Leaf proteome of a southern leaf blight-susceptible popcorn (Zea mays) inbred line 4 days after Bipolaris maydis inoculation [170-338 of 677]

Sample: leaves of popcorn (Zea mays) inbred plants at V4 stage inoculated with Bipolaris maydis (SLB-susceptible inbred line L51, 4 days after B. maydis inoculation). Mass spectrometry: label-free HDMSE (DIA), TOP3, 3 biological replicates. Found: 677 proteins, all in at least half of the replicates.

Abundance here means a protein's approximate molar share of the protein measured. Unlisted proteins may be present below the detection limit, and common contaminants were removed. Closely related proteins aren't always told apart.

symbol	protein	share (%)	detected_in
ZEAMMB73_Zm00001d045323	Profilin	0.19	3/3
LOC542126	Photosystem II subunit PsbS1	0.19	3/3
LOC100272844	Glutathione peroxidase	0.19	3/3
ZEAMMB73_Zm00001d037489	60S ribosomal protein L23a-1	0.18	3/3
LOC100273459	Electron carrier/ electron transporter/ iron ion binding protein	0.18	3/3
TIF5A_2	Eukaryotic translation initiation factor 5A	0.18	3/3
LOC542476	Ascorbate peroxidase2	0.18	3/3
LOC107403162	Nonspecific lipid-transfer protein	0.18	3/3
RPS6_0	30S ribosomal protein S6 alpha chloroplastic	0.18	3/3
LOC100274579	Phosphoglycerate kinase	0.18	3/3
LOC100284630	Copper-transporting ATPase PAA1	0.18	3/3
ZEAMMB73_Zm00001d023699	Glycine cleavage system H protein	0.18	3/3
ZEAMMB73_Zm00001d031168	Glycine-rich RNA-binding protein 2	0.18	3/3
ZEAMMB73_Zm00001d033591	Heat shock 70 kDa protein 6 chloroplastic	0.18	3/3
LOC100284565	Stem 28 kDa glycoprotein	0.18	3/3
LOC100192117	Pathogenesis-related protein 10	0.18	3/3
ZEAMMB73_Zm00001d028998	Hydroxyproline-rich glycoprotein family protein	0.18	3/3
ZEAMMB73_Zm00001d002000	Lipoxygenase	0.18	3/3
Cht9_1	Basic endochitinase 1	0.17	3/3
LOC100217177	Ribosome-recycling factor chloroplastic	0.17	3/3
ZEAMMB73_Zm00001d007753	Eukaryotic aspartyl protease family protein	0.17	3/3
ZEAMMB73_Zm00001d049826	Nuclear transport factor 2	0.17	3/3
LOC100192599	Rhodanese-like domain-containing protein 4 chloroplastic	0.17	3/3
ZEAMMB73_Zm00001d033468	Lactoylglutathione lyase / glyoxalase I family protein	0.17	3/3
LOC542321	Chlorophyll a-b binding protein, chloroplastic	0.17	3/3
ZEAMMB73_Zm00001d018412	50S ribosomal protein L9 chloroplastic	0.16	3/3
ZEAMMB73_Zm00001d003552	RmlC-like cupins superfamily protein	0.16	3/3
RPS17	Small ribosomal subunit protein uS17c	0.16	3/3
LOC100217217	2-Cys peroxiredoxin BAS1 chloroplastic	0.16	3/3
MMDHI	Malate dehydrogenase	0.16	3/3
EF1A	Elongation factor 1-alpha	0.16	3/3
LOC100282351	60S ribosomal protein L12	0.16	3/3
ZEAMMB73_Zm00001d005812	Sterile alpha motif (SAM) domain-containing protein	0.16	3/3
LOC100282553	Hyaluronan / mRNA binding family	0.16	3/3
LOC100283907	Ribosomal protein	0.15	3/3
LOC100283790	Nucleoside diphosphate kinase	0.15	3/3
ZEAMMB73_Zm00001d020511	Ubiquitin-NEDD8-like protein RUB1	0.15	3/3
TPIS_0	Triose phosphate isomerase4	0.15	3/3
PPDK2	Pyruvate, phosphate dikinase 2	0.15	3/3
LOC100191739	Enzyme of the cupin superfamily	0.15	3/3
gCC	Cysteine proteinase inhibitor	0.15	3/3
ZEAMMB73_Zm00001d054015	Peptidylprolyl isomerase	0.15	3/3
LOC100216750	Histone H2A	0.15	3/3
LOC100282023	Peptide-methionine (R)-S-oxide reductase	0.15	3/3
LOC100284372	Nascent polypeptide-associated complex subunit beta	0.15	3/3
ZEAMMB73_Zm00001d028651	Cysteine-rich repeat secretory protein 55	0.15	3/3
ABA2	SMAD/FHA domain-containing protein	0.15	3/3
LOC100273417	V-type proton ATPase subunit E	0.15	3/3
LOC100285733	Peptide methionine sulfoxide reductase	0.15	3/3
CHIA	Endochitinase A	0.14	3/3
LOC100283392	Peroxiredoxin-2B	0.14	3/3
GRXC6	Glutaredoxin homolog1	0.14	3/3
P0C1M0	ATP synthase subunit gamma, chloroplastic	0.14	3/3
LOC100281924	ATP synthase subunit delta chloroplastic	0.14	3/3
ZEAMMB73_Zm00001d047477	Nascent polypeptide-associated complex alpha subunit-like protein	0.14	3/3
LOC100191540	Glycine-rich protein	0.14	3/3
ZEAMMB73_Zm00001d029393	Cytochrome c oxidase subunit 6b-1	0.14	3/3
MNB1B	DNA-binding protein MNB1B	0.14	3/3
ZEAMMB73_Zm00001d042022	Peroxidase	0.14	3/3
Q7SIC9	Transketolase, chloroplastic	0.14	3/3
ZEAMMB73_Zm00001d028471	Phosphoenolpyruvate carboxykinase1	0.14	3/3
LOC100191531	Lipid transfer protein	0.14	3/3
LOC100382075	60S ribosomal protein L4-1	0.14	3/3
LOC541661	Calmodulin-7	0.13	3/3
ZEAMMB73_Zm00001d002815	NAD(P)H-quinone oxidoreductase subunit M chloroplastic	0.13	3/3
LOC100274480	Putative desiccation-related protein LEA14	0.13	3/3
ZEAMMB73_Zm00001d042867	Bowman-birk inhibitor1	0.13	3/3
PSBR	Photosystem II 10 kDa polypeptide	0.13	3/3
LOC100216899	50S ribosomal protein L31	0.13	3/3
psbD_1	Photosystem II D2 protein	0.13	3/3
ZEAMMB73_Zm00001d031856	Glutaredoxin-C5 chloroplastic	0.13	3/3
LOC100283234	Peroxisomal nicotinamide adenine dinucleotide carrier	0.12	3/3
LOC100282544	V-type proton ATPase subunit G	0.12	3/3
A0A1X7YDI6	Uncharacterized protein	0.12	3/3
ZEAMMB73_Zm00001d024245	Glyoxylase1	0.12	3/3
TIL-1	Temperature-induced lipocalin-1	0.12	3/3
PPD4	PsbP domain-containing protein 4, chloroplastic	0.12	3/3
LOC542529	40S ribosomal protein S6	0.12	3/3
LOC100276695	Osmotin-like protein OSM34	0.12	3/3
LOC100282430	Ribosomal protein L19	0.12	3/3
ZEAMMB73_Zm00001d042017	Thioredoxin Y1 chloroplastic	0.12	3/3
H2A_0	Histone H2A	0.12	3/3
psbC	Photosystem II CP43 reaction center protein	0.12	3/3
RPS8	Small ribosomal subunit protein eS8	0.12	3/3
CHL	CHL-Zea mays Chloroplastic lipocalin	0.11	3/3
ZEAMMB73_Zm00001d014030	Malate dehydrogenase	0.11	3/3
A0A3B6UA81	Uncharacterized protein	0.11	3/3
psbB	Photosystem II CP47 reaction center protein	0.11	3/3
ZEAMMB73_Zm00001d028692	Glutathione S-transferase L2 chloroplastic	0.11	3/3
CAB-M9	Chlorophyll a-b binding protein M9, chloroplastic	0.11	3/3
LOC100280410	Chlorophyll a-b binding protein, chloroplastic	0.11	3/3
mbd115	Brain acid soluble protein 1	0.11	3/3
LOC103625973	Heat shock 70 kDa protein 6 chloroplastic	0.11	3/3
ZEAMMB73_Zm00001d034865	Pentatricopeptide repeat-containing protein mitochondrial	0.11	3/3
ZEAMMB73_Zm00001d042050	Protein RETICULATA-RELATED 4 chloroplastic	0.11	3/3
LOC100281329	50S ribosomal protein L5	0.11	3/3
LOC100192792	Histone H2B	0.11	3/3
LOC100193174	10 kDa chaperonin	0.11	3/3
LOC100191544	Ferredoxin-thioredoxin reductase, variable chain	0.1	3/3
LOC100284847	Photosystem I reaction center subunit V	0.1	3/3
ZEAMMB73_Zm00001d051238	Ferredoxin-thioredoxin reductase, variable chain	0.1	3/3
ZEAMMB73_Zm00001d033128	60S ribosomal protein L10-3	0.1	3/3
BIPE2	Luminal-binding protein 2	0.1	3/3
SBT3.6_1	Pi starvation-induced protein	0.1	3/3
hsp22	23.6 kDa heat shock protein mitochondrial	0.1	3/3
TATB	Sec-independent protein translocase protein TATB, chloroplastic	0.1	3/3
LOC100272860	Peptidylprolyl isomerase	0.1	3/3
ZEAMMB73_Zm00001d021421	UTP--glucose-1-phosphate uridylyltransferase	0.099	3/3
LOC100282643	Ferredoxin--NADP reductase, chloroplastic	0.099	3/3
ZEAMMB73_Zm00001d016072	50S ribosomal protein L21 chloroplastic	0.099	3/3
LOC542718	Glyceraldehyde-3-phosphate dehydrogenase	0.099	3/3
LOC541990	Glutathione S-transferase 3	0.099	3/3
psbE	Cytochrome b559 subunit alpha	0.096	3/3
MPAO1	Polyamine oxidase 1	0.096	3/3
RPL8_1	60S ribosomal protein L2	0.094	3/3
LOC542641	40S ribosomal protein S24	0.093	3/3
ZEAMMB73_Zm00001d046553	Fructose-bisphosphate aldolase 7 cytosolic	0.092	3/3
ZEAMMB73_Zm00001d031325	25.3 kDa heat shock protein chloroplastic	0.092	3/3
LOC100194135	Natterin-3	0.092	3/3
ZEAMMB73_Zm00001d031657	Purple acid phosphatase	0.089	3/3
LOC103643355	30S ribosomal protein S5 chloroplastic	0.089	3/3
LOC103651256	Plasminogen activator inhibitor 1 RNA-binding protein	0.088	3/3
psaB	Photosystem I P700 chlorophyll a apoprotein A2	0.088	3/3
LOC100194344	60S ribosomal protein L18	0.086	2/3
LOC103639054	40S ribosomal protein S19	0.086	3/3
ZEAMMB73_Zm00001d012820	Outer envelope pore protein 24A chloroplastic	0.086	3/3
ZEAMMB73_Zm00001d037573	USP family protein	0.086	3/3
LOC100422791	Nascent polypeptide-associated complex subunit beta	0.085	3/3
LOC100274533	50S ribosomal protein L10 chloroplastic	0.085	3/3
RPS11_1	40S ribosomal protein S11	0.085	3/3
LOC100283825	50S ribosomal protein L27 chloroplastic	0.083	3/3
LOC100285831	Cortical cell-delineating protein	0.082	3/3
ZEAMMB73_Zm00001d028426	40S ribosomal protein S20-1	0.082	2/3
LOC100282254	60S ribosomal protein L13	0.081	3/3
ZEAMMB73_Zm00001d021518	Peptidylprolyl isomerase	0.08	3/3
ZEAMMB73_Zm00001d037962	Malic enzyme	0.08	3/3
ZEAMMB73_Zm00001d044575	Alpha/beta-Hydrolases superfamily protein	0.08	3/3
At5g16450_0	4-hydroxy-4-methyl-2-oxoglutarate aldolase	0.08	3/3
LOC100303864	Grx_C2.1-glutaredoxin subgroup I	0.08	3/3
LOC100282885	Elongation factor 1-beta	0.079	3/3
ZEAMMB73_Zm00001d047218	Cytochrome c oxidase subunit 6b-1	0.079	3/3
ZEAMMB73_Zm00001d017330	ATP-dependent Clp protease proteolytic subunit	0.079	3/3
ZEAMMB73_Zm00001d002842	Remorin family protein	0.079	3/3
LOC100194305	Adenylate kinase 4	0.079	3/3
RPS25B_0	40S ribosomal protein S25-1	0.079	3/3
MGL3	Late embryogenesis abundant protein, group 3	0.079	3/3
Os04g0530600	Thioredoxin M1 chloroplastic	0.078	3/3
ZEAMMB73_Zm00001d006663	Chlorophyll a-b binding protein, chloroplastic	0.078	3/3
LHBC	Chlorophyll a-b binding protein, chloroplastic	0.078	3/3
LOC100283974	40S ribosomal protein S2	0.077	3/3
LOC542213	Cysteine proteinase inhibitor	0.076	3/3
CAHC_0	Carbonic anhydrase, chloroplastic	0.076	3/3
THI1-2	Thiamine thiazole synthase 2, chloroplastic	0.075	3/3
mbd106	Methyl binding domain106	0.075	3/3
ZEAMMB73_Zm00001d004855	Actin-7	0.075	3/3
LOC103629584	60S acidic ribosomal protein P3	0.074	3/3
ICI2_4	Subtilisin-chymotrypsin inhibitor-2A	0.073	3/3
ZEAMMB73_Zm00001d006439	ATP synthase3	0.073	3/3
LOC100273118	40S ribosomal protein S3a	0.072	3/3
ZEAMMB73_Zm00001d034790	40S ribosomal protein S4	0.072	3/3
LOC100273366	50S ribosomal protein L15 chloroplastic	0.072	3/3
atpE	ATP synthase epsilon chain, chloroplastic	0.072	3/3
ZEAMMB73_Zm00001d034807	Late embryogenesis abundant protein group 2	0.071	3/3
LOC100284837	Quinone oxidoreductase-like protein At1g23740	0.071	3/3
ZEAMMB73_Zm00001d016802	L-ascorbate peroxidase S chloroplastic/mitochondrial	0.071	3/3
LOC100192861	Elongation factor Ts, mitochondrial	0.07	3/3
LOC103650892	60S ribosomal protein L5-1 homolog a	0.07	3/3
ZEAMMB73_Zm00001d008387	40S ribosomal protein S5	0.069	3/3
ZEAMMB73_Zm00001d019283	Calreticulin	0.069	3/3